Title: perR – Peroxide operon regulator, Bacillus subtilis [P71086]

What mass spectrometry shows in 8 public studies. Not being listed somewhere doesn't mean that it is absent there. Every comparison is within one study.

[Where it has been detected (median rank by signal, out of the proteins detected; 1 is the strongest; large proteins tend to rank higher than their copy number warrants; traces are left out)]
• spores and germinating cells [#440 of 1500 (1 study)]
• cultured cells [#650 of 1700 (5 studies, 420 to 670)]
• pellicle biofilm [#1100 of 2500 (1 study)]

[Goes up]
• 75 g/L surfactin (10 min) vs untreated, in Bacillus subtilis strain 168 (KM0) cells grown in mineral salt medium: 2.1× (n=3)
• 3% ethanol (60 min) vs untreated, in Bacillus subtilis PY79 wild-type cells: 3.1× (n=3)
• 3% ethanol (60 min) vs untreated, in stressosome deletion strain, in Bacillus subtilis PY79 cells with clean deletion of rsbRA-rsbS and all other stressosome components: 2.9× (n=3)
• 3% ethanol (60 min) vs untreated, in rsbRA/rsbS stop-codon strain, in Bacillus subtilis PY79 cells with stop codons in rsbRA and rsbS and deletion of other stressosome components: 2.1× (n=3)
• ymcA deletion vs wild type, late exponential phase, in Bacillus subtilis 168 cells grown in LB: 1.6× (n=4)